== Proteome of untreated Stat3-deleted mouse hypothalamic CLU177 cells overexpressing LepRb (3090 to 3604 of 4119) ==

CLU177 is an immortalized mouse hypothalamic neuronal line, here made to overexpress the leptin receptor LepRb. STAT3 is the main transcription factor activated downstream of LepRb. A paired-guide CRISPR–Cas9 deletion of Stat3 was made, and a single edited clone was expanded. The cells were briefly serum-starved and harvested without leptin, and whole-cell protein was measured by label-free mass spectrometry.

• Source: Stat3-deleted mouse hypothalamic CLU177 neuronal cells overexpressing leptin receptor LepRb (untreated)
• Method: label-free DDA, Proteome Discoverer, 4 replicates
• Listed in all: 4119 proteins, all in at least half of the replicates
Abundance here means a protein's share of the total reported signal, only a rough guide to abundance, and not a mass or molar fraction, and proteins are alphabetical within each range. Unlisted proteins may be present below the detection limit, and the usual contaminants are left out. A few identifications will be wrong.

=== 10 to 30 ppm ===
• Add3 – Gamma-adducin
• Bcar1 – Breast cancer anti-estrogen resistance protein 1
• Bcl2l1 – Bcl-2-like protein 1
• Cd109 – CD109 antigen
• Cdk12 – Cyclin-dependent kinase 12
• Chuk – Inhibitor of nuclear factor kappa-B kinase subunit alpha
• Dido1 – Death-inducer obliterator 1
• Dynll2 – Dynein light chain 2, cytoplasmic
• Epm2aip1 – EPM2A-interacting protein 1
• Gfer – FAD-linked sulfhydryl oxidase ALR
• Gripap1 – GRIP1-associated protein 1
• Gtf3c5 – General transcription factor 3C polypeptide 5
• Haus5 – HAUS augmin-like complex subunit 5
• Ing5 – Inhibitor of growth protein 5
• Kctd10 – BTB/POZ domain-containing adapter for CUL3-mediated RhoA degradation protein 3
• Leo1 – RNA polymerase-associated protein LEO1
• Lrch2 – Leucine-rich repeat and calponin homology domain-containing protein 2
• Med15 – Mediator of RNA polymerase II transcription subunit 15
• Med8 – Mediator of RNA polymerase II transcription subunit 8
• Mkln1 – Muskelin
• Mrpl10 – Large ribosomal subunit protein uL10m
• Mrpl21 – Large ribosomal subunit protein bL21m
• Mrps14 – Small ribosomal subunit protein uS14m
• Mrps25 – Small ribosomal subunit protein mS25
• Msi2 – RNA-binding protein Musashi homolog 2
• Mxra7 – Matrix-remodeling-associated protein 7
• Nt5dc1 – 5'-nucleotidase domain-containing protein 1
• Osgep – tRNA N6-adenosine threonylcarbamoyltransferase
• Plpp3 – Phospholipid phosphatase 3
• Poglut1 – Protein O-glucosyltransferase 1
• Pom121 – Nuclear envelope pore membrane protein POM 121
• Ppt1 – Palmitoyl-protein thioesterase 1
• Psmg3 – Proteasome assembly chaperone 3
• Rabggtb – Geranylgeranyl transferase type-2 subunit beta
• Srek1 – Splicing regulatory glutamine/lysine-rich protein 1
• Stk4 – Serine/threonine-protein kinase 4
• Stx2 – Syntaxin-2
• Tcf3 – Transcription factor E2-alpha
• Timp1 – Metalloproteinase inhibitor 1
• Tmem97 – Sigma intracellular receptor 2
• Wasf1 – Actin-binding protein WASF1
• Yipf3 – Protein YIPF3

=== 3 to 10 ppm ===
• Aasdhppt – L-aminoadipate-semialdehyde dehydrogenase-phosphopantetheinyl transferase
• Abcb7 – Iron-sulfur clusters transporter ABCB7, mitochondrial
• Abcc3 – ATP-binding cassette sub-family C member 3
• Abhd11 – sn-1-specific diacylglycerol lipase ABHD11
• Abt1 – Activator of basal transcription 1
• Acp2 – Lysosomal acid phosphatase
• Acsf2 – Medium-chain acyl-CoA ligase ACSF2, mitochondrial
• Acss2 – Acetyl-coenzyme A synthetase, cytoplasmic
• Acyp1 – Acylphosphatase-1
• Adamts1 – A disintegrin and metalloproteinase with thrombospondin motifs 1
• Ak6 – Adenylate kinase isoenzyme 6
• Akt1s1 – Proline-rich AKT1 substrate 1
• Amotl2 – Angiomotin-like protein 2
• Anapc7 – Anaphase-promoting complex subunit 7
• Ankh – Mineralization regulator ANKH
• Ankrd28 – Serine/threonine-protein phosphatase 6 regulatory ankyrin repeat subunit A
• Ano10 – Anoctamin-10
• Aplp2 – Amyloid beta precursor like protein 2
• Arf2 – ADP-ribosylation factor 2
• Arhgap10 – Rho GTPase-activating protein 10
• Arhgap5 – Rho GTPase-activating protein 5
• Ark2n – Protein ARK2N
• Arl8b – ADP-ribosylation factor-like protein 8B
• Arrb2 – Beta-arrestin-2
• Asf1b – Histone chaperone ASF1B
• Ate1 – Arginyl-tRNA--protein transferase 1
• Atg4b – Cysteine protease ATG4B
• Atp6v1f – V-type proton ATPase subunit F
• Aurka – Aurora kinase A
• Aven – Cell death regulator Aven
• Babam1 – BRISC and BRCA1-A complex member 1
• Babam2 – BRISC and BRCA1-A complex member 2
• Bckdk – Branched-chain alpha-ketoacid dehydrogenase kinase
• Brap – BRCA1-associated protein
• Brat1 – Integrator complex assembly factor BRAT1
• Brcc3 – Lys-63-specific deubiquitinase BRCC36
• Bst2 – Bone marrow stromal antigen 2
• Cadm1 – Cell adhesion molecule 1
• Card19 – Caspase recruitment domain-containing protein 19
• Carhsp1 – Calcium-regulated heat stable protein 1
• Carnmt1 – Carnosine N-methyltransferase
• Cask – Peripheral plasma membrane protein CASK
• Casp6 – Caspase-6
• Cbfb – Core-binding factor subunit beta
• Ccdc127 – Coiled-coil domain-containing protein 127
• Ccdc134 – Coiled-coil domain-containing protein 134
• Ccdc137 – Coiled-coil domain-containing protein 137
• Ccdc50 – Coiled-coil domain-containing protein 50
• Ccnk – Cyclin-K
• Ccnt1 – Cyclin-T1
• Cd151 – CD151 antigen
• Cdc20 – Cell division cycle protein 20 homolog
• Cdc42bpb – Serine/threonine-protein kinase MRCK beta
• Cdk5 – Cyclin-dependent kinase 5
• Cdk5rap2 – CDK5 regulatory subunit-associated protein 2
• Cdk5rap3 – CDK5 regulatory subunit-associated protein 3
• Cdkn2aip – CDKN2A-interacting protein
• Celf2 – CUGBP Elav-like family member 2
• Cetn2 – Centrin-2
• Cetn3 – Centrin-3
• Chchd1 – Small ribosomal subunit protein mS37
• Chm – Rab proteins geranylgeranyltransferase component A 1
• Chmp1a – Charged multivesicular body protein 1a
• Chmp6 – Charged multivesicular body protein 6
• Chmp7 – Charged multivesicular body protein 7
• Chrac1 – Chromatin accessibility complex protein 1
• Cisd3 – CDGSH iron-sulfur domain-containing protein 3, mitochondrial
• Cit – Citron Rho-interacting kinase
• Cks1b – Cyclin-dependent kinases regulatory subunit 1
• Clasp2 – CLIP-associating protein 2
• Clpb – Mitochondrial disaggregase
• Cnot10 – CCR4-NOT transcription complex subunit 10
• Cnot11 – CCR4-NOT transcription complex subunit 11
• Cnpy2 – Protein canopy homolog 2
• Commd3 – COMM domain-containing protein 3
• Commd4 – COMM domain-containing protein 4
• Commd5 – COMM domain-containing protein 5
• Coq9 – Ubiquinone biosynthesis protein COQ9, mitochondrial
• Cotl1 – Coactosin-like protein
• Cox7a2l – Cytochrome c oxidase subunit 7A2-like, mitochondrial
• Cpd – Carboxypeptidase D
• Cpne2 – Copine-2
• Cpt2 – Carnitine O-palmitoyltransferase 2, mitochondrial
• Cryzl1 – Quinone oxidoreductase-like protein 1
• Csf1 – Macrophage colony-stimulating factor 1
• Ctc1 – CST complex subunit CTC1
• Ctsz – Cathepsin Z
• Cxadr – Coxsackievirus and adenovirus receptor homolog
• Cybc1 – Cytochrome b-245 chaperone 1
• Cyld – Ubiquitin carboxyl-terminal hydrolase CYLD
• Dbi – Acyl-CoA-binding protein
• Dcaf7 – DDB1- and CUL4-associated factor 7
• Ddrgk1 – DDRGK domain-containing protein 1
• Ddt – D-dopachrome decarboxylase
• Ddx31 – ATP-dependent DNA helicase DDX31
• Dhps – Deoxyhypusine synthase
• Dhrs7b – Dehydrogenase/reductase SDR family member 7B
• Dnajb12 – DnaJ homolog subfamily B member 12
• Dnajc11 – DnaJ homolog subfamily C member 11
• Dnajc5 – DnaJ homolog subfamily C member 5
• Dnm1 – Dynamin-1
• Dph2 – 2-(3-amino-3-carboxypropyl)histidine synthase subunit 2
• DSCC1 – Sister chromatid cohesion protein DCC1
• Dsn1 – Kinetochore-associated protein DSN1 homolog
• Dst – Dystonin
• Dusp3 – Dual specificity protein phosphatase 3
• Ecd – Protein ecdysoneless homolog
• Ect2 – Protein ECT2
• Ehd3 – EH domain-containing protein 3
• Eif1ad – Probable RNA-binding protein EIF1AD
• Eif2d – Eukaryotic translation initiation factor 2D
• Elmo2 – Engulfment and cell motility protein 2
• Emc6 – ER membrane protein complex subunit 6
• Emilin1 – EMILIN-1
• Eno2 – Gamma-enolase
• Ensa – Alpha-endosulfine
• Ep300 – Histone acetyltransferase p300
• Ep400 – E1A-binding protein p400
• Epn1 – Epsin-1
• Epn2 – Epsin-2
• Ercc3 – General transcription and DNA repair factor IIH helicase/translocase subunit XPB
• Ess2 – Splicing factor ESS-2 homolog
• Etv6 – Transcription factor ETV6
• Exoc3 – Exocyst complex component 3
• Exoc7 – Exocyst complex component 7
• Exoc8 – Exocyst complex component 8
• Exog – Nuclease EXOG, mitochondrial
• Exosc2 – Exosome complex component RRP4
• Fads1 – Acyl-CoA (8-3)-desaturase
• Fahd1 – Oxaloacetate tautomerase FAHD1, mitochondrial
• Fam111a – Serine protease FAM111A
• Fam234a – Protein FAM234A
• Fbxl15 – F-box/LRR-repeat protein 15
• Fbxo30 – F-box only protein 30
• Fcf1 – rRNA-processing protein FCF1 homolog
• Fgd3 – FYVE, RhoGEF and PH domain-containing protein 3
• Fnbp4 – Formin-binding protein 4
• Fosl2 – Fos-related antigen 2
• Frmd8 – FERM domain-containing protein 8
• Fyttd1 – UAP56-interacting factor
• Fzd2 – Frizzled-2
• Gale – UDP-glucose 4-epimerase
• Galk2 – N-acetylgalactosamine kinase
• Gbp2 – Guanylate-binding protein 2
• Gcdh – Glutaryl-CoA dehydrogenase, mitochondrial
• Gemin2 – Gem-associated protein 2
• Ghitm – Growth hormone-inducible transmembrane protein
• Gins1 – DNA replication complex GINS protein PSF1
• Gins3 – DNA replication complex GINS protein PSF3
• Git1 – ARF GTPase-activating protein GIT1
• Glmn – Glomulin
• Glmp – Glycosylated lysosomal membrane protein
• Gltp – Glycolipid transfer protein
• Gnl3l – Guanine nucleotide-binding protein-like 3-like protein
• Golga3 – Golgin subfamily A member 3
• Gpatch4 – G patch domain-containing protein 4
• Gpd1l – Glycerol-3-phosphate dehydrogenase 1-like protein
• Gpn1 – GPN-loop GTPase 1
• Gpx1 – Glutathione peroxidase 1
• Gstz1 – Maleylacetoacetate isomerase
• Gtse1 – G2 and S phase-expressed protein 1
• H2ac25 – Histone H2A type 3
• Hacd2 – Very-long-chain (3R)-3-hydroxyacyl-CoA dehydratase 2
• Haus1 – HAUS augmin-like complex subunit 1
• Hdac6 – Protein deacetylase HDAC6
• Hip1r – Huntingtin-interacting protein 1-related protein
• Hmg20a – High mobility group protein 20A
• Hspa1l – Heat shock 70 kDa protein 1-like
• Hspa2 – Heat shock-related 70 kDa protein 2
• Imp3 – U3 small nucleolar ribonucleoprotein protein IMP3
• Imp4 – U3 small nucleolar ribonucleoprotein protein IMP4
• Ints5 – Integrator complex subunit 5
• Ipo8 – Importin-8
• Irf3 – Interferon regulatory factor 3
• Irs1 – Insulin receptor substrate 1
• Ivd – Isovaleryl-CoA dehydrogenase, mitochondrial
• Jagn1 – Protein jagunal homolog 1
• Jun – Transcription factor Jun
• Junb – Transcription factor JunB
• Kdelr2 – ER lumen protein-retaining receptor 2
• Kdm2a – Lysine-specific demethylase 2A
• Kgd4 – Alpha-ketoglutarate dehydrogenase component 4
• Kif1b – Kinesin-like protein KIF1B
• Kif1c – Kinesin-like protein KIF1C
• Kifbp – KIF-binding protein
• Kri1 – Protein KRI1 homolog
• L2hgdh – L-2-hydroxyglutarate dehydrogenase, mitochondrial
• Lamtor2 – Ragulator complex protein LAMTOR2
• Larp4b – La-related protein 4B
• Ldah – Lipid droplet-associated hydrolase
• Lemd2 – LEM domain-containing protein 2
• Lipa – Lysosomal acid lipase/cholesteryl ester hydrolase
• Lpcat1 – Lysophosphatidylcholine acyltransferase 1
• Lrrc57 – Leucine-rich repeat-containing protein 57
• Lrrfip2 – Leucine-rich repeat flightless-interacting protein 2
• LRWD1 – Leucine-rich repeat and WD repeat-containing protein 1
• Lsm7 – U6 snRNA-associated Sm-like protein LSm7
• Lypla1 – Acyl-protein thioesterase 1
• Maip1 – m-AAA protease-interacting protein 1, mitochondrial
• Manbal – Protein MANBAL
• Map2 – Microtubule-associated protein 2
• Map3k7 – Mitogen-activated protein kinase kinase kinase 7
• Marchf5 – E3 ubiquitin-protein ligase MARCHF5
• Mark2 – Serine/threonine-protein kinase MARK2
• Mbnl2 – Muscleblind-like protein 2
• Mcl1 – Induced myeloid leukemia cell differentiation protein Mcl-1 homolog
• Mecp2 – Methyl-CpG-binding protein 2
• Med20 – Mediator of RNA polymerase II transcription subunit 20
• Med23 – Mediator of RNA polymerase II transcription subunit 23
• Med24 – Mediator of RNA polymerase II transcription subunit 24
• Mettl3 – N(6)-adenosine-methyltransferase catalytic subunit METTL3
• Mff – Mitochondrial fission factor
• Mfsd1 – Lysosomal dipeptide transporter MFSD1
• Mgat1 – Alpha-1,3-mannosyl-glycoprotein 2-beta-N-acetylglucosaminyltransferase
• Mgat2 – Alpha-1,6-mannosyl-glycoprotein 2-beta-N-acetylglucosaminyltransferase
• Mgst3 – Glutathione S-transferase 3, mitochondrial
• Micos13 – MICOS complex subunit MIC13
• Micu1 – Calcium uptake protein 1, mitochondrial
• Mien1 – Migration and invasion enhancer 1
• Mix23 – Protein MIX23
• Mon2 – Protein MON2 homolog
• Morc2a – ATPase MORC2A
• Morc3 – MORC family CW-type zinc finger protein 3
• Mospd2 – Motile sperm domain-containing protein 2
• Mpdu1 – Mannose-P-dolichol utilization defect 1 protein
• Mpp7 – MAGUK p55 subfamily member 7
• Mrfap1 – MORF4 family-associated protein 1
• Mrm3 – rRNA methyltransferase 3, mitochondrial
• Mrpl16 – Large ribosomal subunit protein uL16m
• Mrpl18 – Large ribosomal subunit protein uL18m
• Mrpl22 – Large ribosomal subunit protein uL22m
• Mrpl3 – Large ribosomal subunit protein uL3m
• Mrpl30 – Large ribosomal subunit protein uL30m
• Mrpl41 – Large ribosomal subunit protein mL41
• Mrps10 – Small ribosomal subunit protein uS10m
• Mrps15 – Small ribosomal subunit protein uS15m
• Mrps2 – Small ribosomal subunit protein uS2m
• Mrps24 – Small ribosomal subunit protein uS3m
• Mtfr1l – Mitochondrial fission regulator 1-like
• Mtmr2 – Phosphatidylinositol-3,5-bisphosphate 3-phosphatase MTMR2
• Mtnd1 – NADH-ubiquinone oxidoreductase chain 1
• Mtpap – Poly(A) RNA polymerase, mitochondrial
• Mtpn – Myotrophin
• Mtres1 – Mitochondrial transcription rescue factor 1
• Mxra8 – Matrix remodeling-associated protein 8
• Myd88 – Myeloid differentiation primary response protein MyD88
• Myo9b – Unconventional myosin-IXb
• Naa16 – N-alpha-acetyltransferase 16, NatA auxiliary subunit
• Naa30 – N-alpha-acetyltransferase 30
• Naa35 – N-alpha-acetyltransferase 35, NatC auxiliary subunit
• Nadk2 – NAD kinase 2, mitochondrial
• Naga – Alpha-N-acetylgalactosaminidase
• Nagpa – N-acetylglucosamine-1-phosphodiester alpha-N-acetylglucosaminidase
• Nbea – Neurobeachin
• Nbn – Nibrin
• Ncbp3 – Nuclear cap-binding protein subunit 3
• Ncdn – Neurochondrin
• Ncor2 – Nuclear receptor corepressor 2
• Ndc1 – Nucleoporin NDC1
• Ndufa11 – NADH dehydrogenase [ubiquinone] 1 alpha subcomplex subunit 11
• Ndufs8 – NADH dehydrogenase [ubiquinone] iron-sulfur protein 8, mitochondrial
• Nek9 – Serine/threonine-protein kinase Nek9
• Nfib – Nuclear factor 1 B-type
• Nherf1 – Na(+)/H(+) exchange regulatory cofactor NHE-RF1
• Nipbl – Nipped-B-like protein
• Nol8 – Nucleolar protein 8
• Nop53 – Ribosome biogenesis protein NOP53
• Npc1 – NPC intracellular cholesterol transporter 1
• Nsd2 – Histone-lysine N-methyltransferase NSD2
• Nsmce1 – Non-structural maintenance of chromosomes element 1 homolog
• Nsmce2 – E3 SUMO-protein ligase NSE2
• Nubp2 – Cytosolic Fe-S cluster assembly factor NUBP2
• Nucb2 – Nucleobindin-2
• Nutf2 – Nuclear transport factor 2
• Nxn – Nucleoredoxin
• Oard1 – ADP-ribose glycohydrolase OARD1
• Oga – Protein O-GlcNAcase
• Orc3 – Origin recognition complex subunit 3
• Orc4 – Origin recognition complex subunit 4
• Osbpl3 – Oxysterol-binding protein-related protein 3
• Oxa1l – Mitochondrial inner membrane protein OXA1L
• P3h3 – Prolyl 3-hydroxylase 3
• Pam16 – Mitochondrial import inner membrane translocase subunit TIM16
• Pank4 – 4'-phosphopantetheine phosphatase
• Papola – Poly(A) polymerase alpha
• Pard6b – Partitioning defective 6 homolog beta
• Parg – Poly(ADP-ribose) glycohydrolase
• Parn – Poly(A)-specific ribonuclease PARN
• Pde6d – Retinal rod rhodopsin-sensitive cGMP 3',5'-cyclic phosphodiesterase subunit delta
• Pdpk1 – 3-phosphoinositide-dependent protein kinase 1
• Peak1 – Inactive tyrosine-protein kinase PEAK1
• Pelo – Protein pelota homolog
• Pgm3 – Phosphoacetylglucosamine mutase
• Phf2 – Lysine-specific demethylase PHF2
• Phf23 – PHD finger protein 23
• Pi4k2a – Phosphatidylinositol 4-kinase type 2-alpha
• Piezo1 – Piezo-type mechanosensitive ion channel component 1
• Pithd1 – PITH domain-containing protein 1
• Plekhf1 – Pleckstrin homology domain-containing family F member 1
• Pold2 – DNA polymerase delta subunit 2
• Polr1e – DNA-directed RNA polymerase I subunit RPA49
• Polr1f – DNA-directed RNA polymerase I subunit RPA43
• Pop4 – Ribonuclease P protein subunit p29
• Pop7 – Ribonuclease P protein subunit p20
• Ppp1r12c – Protein phosphatase 1 regulatory subunit 12C
• Ppp1r21 – Protein phosphatase 1 regulatory subunit 21
• Ppp2r5e – Serine/threonine-protein phosphatase 2A 56 kDa regulatory subunit epsilon isoform
• Ppp3cb – Serine/threonine-protein phosphatase 2B catalytic subunit beta isoform
• Ppp3r1 – Calcineurin subunit B type 1
• Prkaca – cAMP-dependent protein kinase catalytic subunit alpha
• Prl2c2 – Prolactin-2C2
• Prnp – Major prion protein
• Prune2 – Protein prune homolog 2
• Pter – N-acetyltaurine hydrolase
• Ptpmt1 – Phosphatidylglycerophosphatase and protein-tyrosine phosphatase 1
• Ptpn14 – Tyrosine-protein phosphatase non-receptor type 14
• Ptpn9 – Tyrosine-protein phosphatase non-receptor type 9
• Ptrh1 – Probable peptidyl-tRNA hydrolase
• Pwwp3a – PWWP domain-containing DNA repair factor 3A
• Pxdn – Peroxidasin homolog
• Q3TQI7 – Splicing factor C9orf78 homolog
• Q3U6N9 – UPF0488 protein C8orf33 homolog
• Q80WR5 – UPF0688 protein C1orf174 homolog
• R3hcc1 – R3H and coiled-coil domain-containing protein 1
• Rab11fip1 – Rab11 family-interacting protein 1
• Rab11fip5 – Rab11 family-interacting protein 5
• Rab12 – Ras-related protein Rab-12
• Rab8b – Ras-related protein Rab-8B
• Rabep1 – Rab GTPase-binding effector protein 1
• Rabep2 – Rab GTPase-binding effector protein 2
• Rabgef1 – Rab5 GDP/GTP exchange factor
• Rabggta – Geranylgeranyl transferase type-2 subunit alpha
• Rad18 – E3 ubiquitin-protein ligase RAD18
• Rala – Ras-related protein Ral-A
• Ranbp10 – Ran-binding protein 10
• Rap2b – Ras-related protein Rap-2b
• Rasa4 – Ras GTPase-activating protein 4
• Rbbp5 – Retinoblastoma-binding protein 5
• Rbbp6 – E3 ubiquitin-protein ligase RBBP6
• Rcl1 – RNA 3'-terminal phosphate cyclase-like protein
• Rexo4 – RNA exonuclease 4
• Rfx1 – MHC class II regulatory factor RFX1
• Rhot2 – Mitochondrial Rho GTPase 2
• Rilpl1 – RILP-like protein 1
• Rnf126 – E3 ubiquitin-protein ligase RNF126
• Rnf14 – E3 ubiquitin-protein ligase RNF14
• Rock1 – Rho-associated protein kinase 1
• Rp2 – Protein XRP2
• Rpa3 – Replication protein A 14 kDa subunit
• Rpp25l – Ribonuclease P protein subunit p25-like protein
• Rraga – Ras-related GTP-binding protein A
• Rras – Ras-related protein R-Ras
• Rsrc1 – Serine/Arginine-related protein 53
• Rsrc2 – Arginine/serine-rich coiled-coil protein 2
• Rwdd4 – RWD domain-containing protein 4
• Saal1 – Protein SAAL1
• Scarf2 – Scavenger receptor class F member 2
• Scrn1 – Secernin-1
• Sdad1 – Protein SDA1 homolog
• Sdf2l1 – Stromal cell-derived factor 2-like protein 1
• Sdf4 – 45 kDa calcium-binding protein
• Sec11c – Signal peptidase complex catalytic subunit SEC11C
• Serpine1 – Plasminogen activator inhibitor 1
• Sfswap – Splicing factor, suppressor of white-apricot homolog
• Sgpp1 – Sphingosine-1-phosphate phosphatase 1
• Sh3bgrl – Adapter Sh3bgrl
• Shcbp1 – SHC SH2 domain-binding protein 1
• Shoc2 – Leucine-rich repeat protein SHOC-2
• Sil1 – Nucleotide exchange factor SIL1
• Sirt1 – NAD-dependent protein deacetylase sirtuin-1
• Slc23a2 – Solute carrier family 23 member 2
• Slc25a13 – Electrogenic aspartate/glutamate antiporter SLC25A13, mitochondrial
• Slc25a17 – Peroxisomal membrane protein PMP34
• Slc25a22 – Mitochondrial glutamate carrier 1
• Slc35b2 – Adenosine 3'-phospho 5'-phosphosulfate transporter 1
• Slc35e1 – Solute carrier family 35 member E1
• Slc39a7 – Zinc transporter SLC39A7
• Slc5a3 – Sodium/myo-inositol cotransporter
• Slc7a2 – Cationic amino acid transporter 2
• Slmap – Sarcolemmal membrane-associated protein
• Smarcad1 – SWI/SNF-related matrix-associated actin-dependent regulator of chromatin subfamily A containing DEAD/H box 1
• Smarcd1 – SWI/SNF-related matrix-associated actin-dependent regulator of chromatin subfamily D member 1
• Smarcd2 – SWI/SNF-related matrix-associated actin-dependent regulator of chromatin subfamily D member 2
• Smn1 – Survival motor neuron protein
• Snap29 – Synaptosomal-associated protein 29
• Snf8 – Vacuolar-sorting protein SNF8
• Snip1 – Smad nuclear-interacting protein 1
• Snrpg – Small nuclear ribonucleoprotein G
• Snta1 – Alpha-1-syntrophin
• Sntb2 – Beta-2-syntrophin
• Snx17 – Sorting nexin-17
• Snx8 – Sorting nexin-8
• Sod1 – Superoxide dismutase [Cu-Zn]
• Sord – Sorbitol dehydrogenase
• Sp1 – Transcription factor Sp1
• Sp3 – Transcription factor Sp3
• Spc25 – Kinetochore protein Spc25
• Spg21 – Maspardin
• Spin1 – Spindlin-1
• Spp1 – Osteopontin
• Sptlc1 – Serine palmitoyltransferase 1
• Steap1 – STEAP1 protein
• Stk38 – Serine/threonine-protein kinase 38
• Stn1 – CST complex subunit STN1
• Ston1 – Stonin-1
• Strip1 – Striatin-interacting protein 1
• Stx6 – Syntaxin-6
• Stxbp3 – Syntaxin-binding protein 3
• Sumf2 – Inactive C-alpha-formylglycine-generating enzyme 2
• Suox – Sulfite oxidase, mitochondrial
• Supv3l1 – ATP-dependent RNA helicase SUPV3L1, mitochondrial
• Syde1 – Rho GTPase-activating protein SYDE1
• Syk – Tyrosine-protein kinase SYK
• Tars2 – Threonine--tRNA ligase, mitochondrial
• Tbrg4 – FAST kinase domain-containing protein 4
• Tcf25 – Ribosome quality control complex subunit TCF25
• Tex30 – Testis-expressed protein 30
• Thoc7 – THO complex subunit 7 homolog
• Tia1 – Cytotoxic granule associated RNA binding protein TIA1
• Timm22 – Mitochondrial import inner membrane translocase subunit Tim22
• Tinagl1 – Tubulointerstitial nephritis antigen-like
• Tmem209 – Transmembrane protein 209
• Tmx4 – Thioredoxin-related transmembrane protein 4
• Tnc – Tenascin
• Tollip – Toll-interacting protein
• Tor1b – Torsin-1B
• Tpmt – Thiopurine S-methyltransferase
• Tpst2 – Protein-tyrosine sulfotransferase 2
• Traf2 – TNF receptor-associated factor 2
• Trim3 – Tripartite motif-containing protein 3
• Trim33 – E3 ubiquitin-protein ligase TRIM33
• Trim44 – Tripartite motif-containing protein 44
• Trim56 – E3 ubiquitin-protein ligase TRIM56
• Trio – Triple functional domain protein
• Trip4 – Activating signal cointegrator 1
• Trmt1l – tRNA (guanine(27)-N(2))-dimethyltransferase
• Trmt5 – tRNA (guanine(37)-N(1))-methyltransferase
• Tspan31 – Tetraspanin-31
• Tubgcp2 – Gamma-tubulin complex component 2
• Tubgcp4 – Gamma-tubulin complex component 4
• Tut1 – Speckle targeted PIP5K1A-regulated poly(A) polymerase
• Txndc12 – Thioredoxin domain-containing protein 12
• Ubac2 – Ubiquitin-associated domain-containing protein 2
• Ube2e1 – Ubiquitin-conjugating enzyme E2 E1
• Ube2g2 – Ubiquitin-conjugating enzyme E2 G2
• Ube2r2 – Ubiquitin-conjugating enzyme E2 R2
• Ube2t – Ubiquitin-conjugating enzyme E2 T
• Ubr7 – Putative E3 ubiquitin-protein ligase UBR7
• Uqcc2 – Ubiquinol-cytochrome c reductase complex assembly factor 2
• Usp8 – Ubiquitin carboxyl-terminal hydrolase 8
• Utp25 – U3 small nucleolar RNA-associated protein 25 homolog
• Vac14 – Protein VAC14 homolog
• Vamp4 – Vesicle-associated membrane protein 4
• Vasn – Vasorin
• Vcan – Versican core protein
• Vcpip1 – Deubiquitinating protein VCPIP1
• Vps13a – Intermembrane lipid transfer protein VPS13A
• Vps18 – Vacuolar protein sorting-associated protein 18 homolog
• Vps33a – Vacuolar protein sorting-associated protein 33A
• Vps45 – Vacuolar protein sorting-associated protein 45
• Vps53 – Vacuolar protein sorting-associated protein 53 homolog
• Wapl – Wings apart-like protein homolog
• Washc3 – WASH complex subunit 3
• Wdr55 – WD repeat-containing protein 55
• Wtap – Pre-mRNA-splicing regulator WTAP
• Yif1a – Protein YIF1A
• Yju2 – Splicing factor YJU2
• Zcchc8 – Zinc finger CCHC domain-containing protein 8
• Znf106 – Zinc finger protein 106
• Znf280c – Zinc finger protein 280C
• Znf330 – Zinc finger protein 330
• Zng1 – Zinc-regulated GTPase metalloprotein activator 1
• Znhit6 – Box C/D snoRNA protein 1